## Trimethyllysine

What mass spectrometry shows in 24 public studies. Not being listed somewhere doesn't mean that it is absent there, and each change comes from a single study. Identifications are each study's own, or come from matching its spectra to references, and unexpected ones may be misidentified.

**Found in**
* feces (Homo sapiens) — 3 studies
* blood serum (Mus musculus) — 3 studies
* whole body (Apis mellifera) — 1 study
* fruit (Eriobotrya japonica) — 1 study
* K562 cells (Homo sapiens) — 1 study
* blood serum (Homo sapiens) — 1 study
* skin-derived cells (Homo sapiens) — 1 study
* U2OS cells (Homo sapiens) — 1 study
* pulmonary artery smooth muscle cells (Homo sapiens) — 1 study
* lymphoblastoid cells (Homo sapiens) — 1 study
* vitreous humor (Homo sapiens) — 1 study
* urine (Mus musculus) — 1 study
* urine (Mus musculus with Clostridium sporogenes) — 1 study
* cerebrospinal fluid (Mus musculus) — 1 study
* liver (Mus musculus) — 1 study
* kidney (Mus musculus) — 1 study
* blood plasma (Mus musculus) — 1 study
* feces (Mus musculus) — 1 study
* CD8+ T cells (Mus musculus) — 1 study
* blood serum (Rattus norvegicus) — 1 study
* tachyzoites (Toxoplasma gondii) — 1 study
* seawater (microbial community) — 1 study
* sea ice (microbial community) — 1 study

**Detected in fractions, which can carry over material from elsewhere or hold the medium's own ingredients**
* culture medium (Mus musculus) — 1 study

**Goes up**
* activated splenic CD8+ T cells from mice, cultured 24 h with anti-CD3, anti-CD28 and IL-2 | Pgd knockout vs Pgd flox/flox control | 1.6-fold (n=3)
* Tumor Interstitial Fluid Medium (TIFM) for culturing mouse pancreatic ductal adenocarcinoma cells | spent medium after 24 h with cells vs unspent medium, in TIFM | 1.8-fold (n=6)
* feces of female C57BL/6J mice bearing subcutaneous tumors | grain-based chow vs low-fiber purified diet, both with anti-PD-1 | 2.2-fold (n=6)
* feces of female C57BL/6J mice bearing subcutaneous tumors | high-cellulose purified diet with 8% inulin vs low-fiber purified diet, both with anti-PD-1 | 2-fold (n=6)

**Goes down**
* feces of female C57BL/6J mice bearing subcutaneous tumors | high-cellulose purified diet vs low-fiber purified diet, both with anti-PD-1 | 1.9-fold (n=6)